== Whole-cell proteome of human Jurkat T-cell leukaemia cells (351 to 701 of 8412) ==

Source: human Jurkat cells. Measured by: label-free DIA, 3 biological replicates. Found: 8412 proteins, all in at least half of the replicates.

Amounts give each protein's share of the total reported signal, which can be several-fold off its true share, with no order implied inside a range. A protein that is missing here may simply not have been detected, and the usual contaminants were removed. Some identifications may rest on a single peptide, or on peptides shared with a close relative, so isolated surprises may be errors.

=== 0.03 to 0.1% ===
Alanine--tRNA ligase, cytoplasmic (AARS1); ATP-binding cassette sub-family E member 1 (ABCE1); Acetyl-CoA acetyltransferase, cytosolic (ACAT2); Cytoplasmic aconitate hydratase (ACO1); Cytosolic acyl coenzyme A thioester hydrolase (ACOT7); Low molecular weight phosphotyrosine protein phosphatase (ACP1); Malonate--CoA ligase ACSF3, mitochondrial (ACSF3); Actin-related protein 3 (ACTR3); Alcohol dehydrogenase class-3 (ADH5); Activator of 90 kDa heat shock protein ATPase homolog 1 (AHSA1); Aminoacyl tRNA synthase complex-interacting multifunctional protein 2 (AIMP2); Fructose-bisphosphate aldolase C (ALDOC); Ankyrin repeat and LEM domain-containing protein 2 (ANKLE2); Acidic leucine-rich nuclear phosphoprotein 32 family member E (ANP32E); Annexin A6 (ANXA6).
DNA repair nuclease/redox regulator APEX1 (APEX1); Rho GDP-dissociation inhibitor 1 (ARHGDIA); Rho GDP-dissociation inhibitor 2 (ARHGDIB); Sodium/potassium-transporting ATPase subunit alpha-1 (ATP1A1); ATP synthase F(1) complex subunit gamma, mitochondrial (ATP5F1C); Ataxin-2-like protein (ATXN2L); Bcl-2-associated transcription factor 1 (BCLAF1); Transcription factor BTF3 (BTF3); Mitotic checkpoint protein BUB3 (BUB3); Calcyclin-binding protein (CACYBP); Cullin-associated NEDD8-dissociated protein 1 (CAND1); Macrophage-capping protein (CAPG); F-actin-capping protein subunit beta (CAPZB); Chromobox protein homolog 3 (CBX3); G2/mitotic-specific cyclin-B1 (CCNB1).
Cell division control protein 42 homolog (CDC42); Cyclin-dependent kinase 1 (CDK1); DNA helicase (CHD4); Cold-inducible RNA-binding protein (CIRBP); Cytosolic non-specific dipeptidase (CNDP2); Coactosin-like protein (COTL1); Cytochrome c oxidase subunit 4 isoform 1, mitochondrial (COX4I1); Cytochrome c oxidase subunit 5A, mitochondrial (COX5A); Cytochrome c oxidase subunit 6B1 (COX6B1); EF-hand calcium-binding domain-containing protein 4B (CRACR2A); Cold shock domain-containing protein E1 (CSDE1); Casein kinase II subunit beta (CSNK2B); CTP synthase 1 (CTPS1); Cytochrome b5 type B (CYB5B); Cytohesin-4 (CYTH4).
Dolichyl-diphosphooligosaccharide--protein glycosyltransferase 48 kDa subunit (DDOST); D-dopachrome decarboxylase (DDT); ATP-dependent RNA helicase DDX1 (DDX1); ATP-dependent RNA helicase DDX3X (DDX3X); Protein DEK (DEK); ATP-dependent RNA helicase DHX15 (DHX15); Dihydrolipoyl dehydrogenase, mitochondrial (DLD); Dihydropyrimidinase-related protein 2 (DPYSL2); Dynein light chain 1, cytoplasmic (DYNLL1); Endothelial differentiation-related factor 1 (EDF1); Eukaryotic translation initiation factor 1 (EIF1); Eukaryotic translation initiation factor 2 subunit 1 (EIF2S1); Eukaryotic translation initiation factor 2 subunit 2 (EIF2S2); Eukaryotic translation initiation factor 2 subunit 3 (EIF2S3); Eukaryotic translation initiation factor 3 subunit A (EIF3A).
Eukaryotic translation initiation factor 3 subunit B (EIF3B); Eukaryotic translation initiation factor 3 subunit C (EIF3C); Eukaryotic translation initiation factor 3 subunit E (EIF3E); Eukaryotic translation initiation factor 3 subunit F (EIF3F); Eukaryotic initiation factor 4A-III (EIF4A3); Eukaryotic translation initiation factor 4H (EIF4H); ELAV-like protein 1 (ELAVL1); S-formylglutathione hydrolase (ESD); Electron transfer flavoprotein subunit alpha, mitochondrial (ETFA); Electron transfer flavoprotein subunit beta (ETFB); Ezrin (EZR); Fanconi anemia group D2 protein (FANCD2); Phenylalanine--tRNA ligase beta subunit (FARSB); 40S ribosomal protein S30 (FAU); Squalene synthase (FDFT1).
Farnesyl pyrophosphate synthase (FDPS); Fumarate hydratase, mitochondrial (FH); Peptidyl-prolyl cis-trans isomerase FKBP4 (FKBP4); Filamin-B (FLNB); Follicle-stimulating hormone receptor (FSHR); RNA-binding protein FUS (FUS); Glucose-6-phosphate 1-dehydrogenase (G6PD); Neutral alpha-glucosidase AB (GANAB); Trifunctional purine biosynthetic protein adenosine-3 (GART); Lactoylglutathione lyase (GLO1); Glutamate dehydrogenase 1, mitochondrial (GLUD1); Golgi membrane protein 1 (GOLM1); Aspartate aminotransferase, mitochondrial (GOT2); Eukaryotic peptide chain release factor GTP-binding subunit ERF3A (GSPT1); Histone H1.2 (H1-2).
Hepatoma-derived growth factor (HDGF); Hepatoma-derived growth factor-related protein 2 (HDGFL2); High mobility group protein HMG-I/HMG-Y (HMGA1); High mobility group protein B3 (HMGB3); High mobility group nucleosome-binding domain-containing protein 3 (HMGN3); Hypoxanthine-guanine phosphoribosyltransferase (HPRT1); Heat shock protein 105 kDa (HSPH1); Isoleucine--tRNA ligase, cytoplasmic (IARS1); Isopentenyl-diphosphate Delta-isomerase 1 (IDI1); Interleukin enhancer-binding factor 2 (ILF2); Importin-5 (IPO5); Kinesin-like protein KIF21B (KIF21B); Importin subunit alpha-1 (KPNA2); Importin subunit beta-1 (KPNB1); La-related protein 1 (LARP1).
Plastin-2 (LCP1); Vesicular integral-membrane protein VIP36 (LMAN2); Leucine-rich repeat-containing protein 59 (LRRC59); Putative RNA-binding protein Luc7-like 2 (LUC7L2); Protein mago nashi homolog (MAGOH/MAGOHB); DNA replication licensing factor MCM5 (MCM5); DNA replication licensing factor MCM6 (MCM6); DNA replication licensing factor MCM7 (MCM7); NAD-dependent malic enzyme, mitochondrial (ME2); C-1-tetrahydrofolate synthase, cytoplasmic (MTHFD1); Monofunctional C1-tetrahydrofolate synthase, mitochondrial (MTHFD1L); Bifunctional methylenetetrahydrofolate dehydrogenase/cyclohydrolase, mitochondrial (MTHFD2); Myosin regulatory light chain 12B (MYL12B); Asparagine--tRNA ligase, cytoplasmic (NARS1); Na(+)/H(+) exchange regulatory cofactor NHE-RF1 (NHERF1).
Nucleoplasmin-3 (NPM3); ADP-sugar pyrophosphatase (NUDT5); Nuclear pore complex protein Nup50 (NUP50); Nuclear pore complex protein Nup93 (NUP93); Serine/threonine-protein kinase OSR1 (OXSR1); Serine/threonine-protein kinase PAK 2 (PAK2); Programmed cell death protein 5 (PDCD5); Protein disulfide-isomerase A4 (PDIA4); Protein disulfide-isomerase A6 (PDIA6); Phosphoribosylformylglycinamidine synthase (PFAS); ATP-dependent 6-phosphofructokinase, platelet type (PFKP); Prohibitin 1 (PHB1); PIH1 domain-containing protein 1 (PIH1D1); Peptidyl-prolyl cis-trans isomerase NIMA-interacting 1 (PIN1); Pyridoxal phosphate homeostasis protein (PLPBP).
Purine nucleoside phosphorylase (PNP); Serine/threonine-protein phosphatase 2A 65 kDa regulatory subunit A alpha isoform (PPP2R1A); Peroxiredoxin-6 (PRDX6); DNA-dependent protein kinase catalytic subunit (PRKDC); Protein arginine N-methyltransferase 1 (PRMT1); Pre-mRNA-processing factor 19 (PRPF19); PC4 and SFRS1-interacting protein (PSIP1); Proteasome subunit alpha type-1 (PSMA1); Proteasome subunit alpha type-2 (PSMA2); Proteasome subunit alpha type-7 (PSMA7); Proteasome subunit beta type-2 (PSMB2); Proteasome subunit beta type-6 (PSMB6); Proteasome subunit beta type-7 (PSMB7); 26S proteasome regulatory subunit 4 (PSMC1); 26S proteasome regulatory subunit 7 (PSMC2).
26S proteasome non-ATPase regulatory subunit 13 (PSMD13); 26S proteasome non-ATPase regulatory subunit 6 (PSMD6); 26S proteasome non-ATPase regulatory subunit 7 (PSMD7); Glutamine--tRNA ligase (QARS1); Ras-related protein Rab-5C (RAB5C); Ras-related protein Rab-7a (RAB7A); Ran GTPase-activating protein 1 (RANGAP1); Ras-related protein Rap-1b (RAP1B); Arginine--tRNA ligase, cytoplasmic (RARS1); Histone-binding protein RBBP4 (RBBP4); Histone-binding protein RBBP7 (RBBP7); RNA-binding protein 14 (RBM14); RNA-binding protein 3 (RBM3); RNA-binding protein 39 (RBM39); RNA-binding protein 8A (RBM8A).
RNA-binding motif protein, X chromosome (RBMX); Rho-related GTP-binding protein RhoC (RHOC); Aminopeptidase RNPEPL1 (RNPEPL1); Replication protein A 14 kDa subunit (RPA3); Large ribosomal subunit protein uL13 (RPL13A); Large ribosomal subunit protein uL23 (RPL23A); Large ribosomal subunit protein eL27 (RPL27); Large ribosomal subunit protein eL28 (RPL28); Large ribosomal subunit protein eL29 (RPL29); Large ribosomal subunit protein eL32 (RPL32); Large ribosomal subunit protein eL34 (RPL34); Large ribosomal subunit protein eL33 (RPL35A); Dolichyl-diphosphooligosaccharide--protein glycosyltransferase subunit 2 (RPN2); Small ribosomal subunit protein eS10 (RPS10); Small ribosomal subunit protein eS17 (RPS17).
Small ribosomal subunit protein eS24 (RPS24); Small ribosomal subunit protein eS26 (RPS26); Reticulon-4 (RTN4); RuvB-like 2 (RUVBL2); Scaffold attachment factor B1 (SAFB); SAP domain-containing ribonucleoprotein (SARNP); Sterol carrier protein 2 (SCP2); Splicing factor 3A subunit 1 (SF3A1); Splicing factor 3B subunit 1 (SF3B1); Splicing factor 3B subunit 3 (SF3B3); Sideroflexin-1 (SFXN1); S-phase kinase-associated protein 1 (SKP1); SWI/SNF complex subunit SMARCC1 (SMARCC1); Structural maintenance of chromosomes protein 1A (SMC1A); Structural maintenance of chromosomes protein 2 (SMC2).
U1 small nuclear ribonucleoprotein 70 kDa (SNRNP70); U1 small nuclear ribonucleoprotein A (SNRPA); Small nuclear ribonucleoprotein Sm D3 (SNRPD3); Spectrin alpha chain, non-erythrocytic 1 (SPTAN1); Spectrin beta chain, non-erythrocytic 1 (SPTBN1); Spermidine synthase (SRM); Signal recognition particle 14 kDa protein (SRP14); Signal recognition particle 9 kDa protein (SRP9); Serine/arginine repetitive matrix protein 2 (SRRM2); Serine/arginine-rich splicing factor 10 (SRSF10); Serine/arginine-rich splicing factor 9 (SRSF9); Lupus La protein (SSB); Translocon-associated protein subunit alpha (SSR1); Hsc70-interacting protein (ST13); Stomatin-like protein 2, mitochondrial (STOML2).
Activated RNA polymerase II transcriptional coactivator p15 (SUB1); Protein SGT1 homolog (SUGT1); Small ubiquitin-related modifier 1 (SUMO1); Transaldolase (TALDO1); Threonine--tRNA ligase 1, cytoplasmic (TARS1); Tubulin-folding cofactor B (TBCB); Transcription elongation factor A protein 1 (TCEA1); Transferrin receptor protein 1 (TFRC); Thyroid hormone receptor-associated protein 3 (THRAP3); TIP41-like protein (TIPRL); Talin-1 (TLN1); Translation machinery-associated protein 7 (TMA7); Transmembrane protein 104 (TMEM104); Thymosin beta-4 (TMSB4X); Thioredoxin-related transmembrane protein 1 (TMX1).
Tumor necrosis factor alpha-induced protein 8 (TNFAIP8); DNA topoisomerase 1 (TOP1); Tumor protein D52 (TPD52); Translationally-controlled tumor protein (TPT1); Translin (TSN); Tubulin beta-6 chain (TUBB6); Elongation factor Tu, mitochondrial (TUFM); Thioredoxin domain-containing protein 17 (TXNDC17); Splicing factor U2AF 35 kDa subunit (U2AF1); Ubiquitin-like modifier-activating enzyme 1 (UBA1); Ubiquitin-conjugating enzyme E2 L3 (UBE2L3); Ubiquilin-1 (UBQLN1); Protein unc-13 homolog D (UNC13D); Ubiquitin carboxyl-terminal hydrolase 14 (USP14); UV radiation resistance-associated gene protein (UVRAG).
Synaptic vesicle membrane protein VAT-1 homolog (VAT1); Non-selective voltage-gated ion channel VDAC2 (VDAC2); Non-selective voltage-gated ion channel VDAC3 (VDAC3); Vimentin (VIM); Vacuolar protein sorting-associated protein 11 homolog (VPS11); Vacuolar protein sorting-associated protein 4B (VPS4B); 14-3-3 protein gamma (YWHAG); BUB3-interacting and GLEBS motif-containing protein ZNF207 (ZNF207).

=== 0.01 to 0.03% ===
Alanyl-tRNA editing protein Aarsd1 (AARSD1); Medium-chain specific acyl-CoA dehydrogenase, mitochondrial (ACADM); Alpha-actinin-1 (ACTN1); Alpha-actinin-4 (ACTN4); Actin-related protein 2 (ACTR2); Double-stranded RNA-specific adenosine deaminase (ADAR); Adenylate kinase 2, mitochondrial (AK2); Actin-related protein 2/3 complex subunit 3 (ARPC3); Actin-related protein 2/3 complex subunit 4 (ARPC4); Actin-related protein 2/3 complex subunit 5 (ARPC5); Sarcoplasmic/endoplasmic reticulum calcium ATPase 2 (ATP2A2); ATP synthase peripheral stalk subunit b, mitochondrial (ATP5PB); ATP synthase peripheral stalk subunit d, mitochondrial (ATP5PD); Bcl-2-like protein 2 (BCL2L2); BH3-interacting domain death agonist (BID); Ribosome biogenesis protein BOP1 (BOP1); Caprin-1 (CAPRIN1); Cyclin-dependent kinase 6 (CDK6); UMP-CMP kinase (CMPK1); CCHC-type zinc finger nucleic acid binding protein (CNBP); Cleavage and polyadenylation specificity factor subunit 6 (CPSF6).
Cystatin-B (CSTB); C-terminal-binding protein 1 (CTBP1); Cathepsin D (CTSD); Cytochrome c (CYCS); DAZ-associated protein 1 (DAZAP1); Acyl-CoA-binding protein (DBI); ATP-dependent RNA helicase DDX18 (DDX18); Probable ATP-dependent RNA helicase DDX6 (DDX6); DnaJ homolog subfamily B member 1 (DNAJB1); Desmocollin-2 (DSC2); Cytoplasmic dynein 1 heavy chain 1 (DYNC1H1); EF-hand domain-containing protein D1 (EFHD1); Eukaryotic translation initiation factor 3 subunit D (EIF3D); Elongin-B (ELOB); Endoplasmic reticulum aminopeptidase 2 (ERAP2); Endoplasmic reticulum resident protein 29 (ERP29); Eukaryotic peptide chain release factor subunit 1 (ETF1); RNA-binding protein EWS (EWSR1); Protein FAM136A (FAM136A); Adrenodoxin, mitochondrial (FDX1); ATPase GET3 (GET3).
Glutaredoxin-3 (GLRX3); GMP synthase [glutamine-hydrolyzing] (GMPS); Guanine nucleotide-binding protein G(i) subunit alpha-1 (GNAI1); Growth factor receptor-bound protein 2 (GRB2); Glutathione reductase, mitochondrial (GSR); Histone H2AX (H2AX); Hydroxyacylglutathione hydrolase, mitochondrial (HAGH); Non-histone chromosomal protein HMG-17 (HMGN2); Isocitrate dehydrogenase [NADP] cytoplasmic (IDH1); MICOS complex subunit MIC60 (IMMT); Lysine--tRNA ligase (KARS1); Lamin-B2 (LMNB2); U6 snRNA-associated Sm-like protein LSm3 (LSM3); Leukotriene A-4 hydrolase (LTA4H); ATP synthase F(0) complex subunit 8 (MT-ATP8); Metastasis-associated protein MTA2 (MTA2); NAD kinase 2, mitochondrial (NADK2); Alpha-soluble NSF attachment protein (NAPA); Condensin complex subunit 3 (NCAPG); Ubiquitin-like protein NEDD8 (NEDD8); Nucleolar and coiled-body phosphoprotein 1 (NOLC1).
28S rRNA (cytosine(4447)-C(5))-methyltransferase (NOP2); Cleavage and polyadenylation specificity factor subunit 5 (NUDT21); Platelet-activating factor acetylhydrolase IB subunit alpha1 (PAFAH1B3); Phosphoenolpyruvate carboxykinase [GTP], mitochondrial (PCK2); Prenylcysteine oxidase 1 (PCYOX1); Serine/threonine-protein phosphatase PGAM5, mitochondrial (PGAM5); 6-phosphogluconolactonase (PGLS); Prohibitin-2 (PHB2); Plastin-3 (PLS3); Protein arginine N-methyltransferase 5 (PRMT5); 26S proteasome regulatory subunit 8 (PSMC5); 26S proteasome non-ATPase regulatory subunit 11 (PSMD11); 26S proteasome non-ATPase regulatory subunit 2 (PSMD2); Proteasome activator complex subunit 2 (PSME2); Ras-related protein Rab-1B (RAB1B); RNA-binding protein Raly (RALY); Guanine nucleotide exchange factor subunit RIC1 (RIC1); Ribonuclease H2 subunit A (RNASEH2A); Ribonuclease H2 subunit C (RNASEH2C); Ribonuclease inhibitor (RNH1); Large ribosomal subunit protein eL36 (RPL36).
Large ribosomal subunit protein eL42 (RPL36A); RRP12-like protein (RRP12); Ribosomal L1 domain-containing protein 1 (RSL1D1); RNA-splicing ligase RtcB homolog (RTCB); RuvB-like 1 (RUVBL1); Succinate dehydrogenase [ubiquinone] flavoprotein subunit, mitochondrial (SDHA); Septin-9 (SEPTIN9); Splicing factor 3B subunit 6 (SF3B6); Large neutral amino acids transporter small subunit 1 (SLC7A5); SRA stem-loop-interacting RNA-binding protein, mitochondrial (SLIRP); U5 small nuclear ribonucleoprotein 200 kDa helicase (SNRNP200); Serrate RNA effector molecule homolog (SRRT); THO complex subunit 3 (THOC3); Transmembrane protein 33 (TMEM33); Transportin-1 (TNPO1); DNA topoisomerase 2-alpha (TOP2A); Tumor protein D54 (TPD52L2); WD repeat-containing protein 5 (WDR5); Zinc finger Ran-binding domain-containing protein 2 (ZRANB2).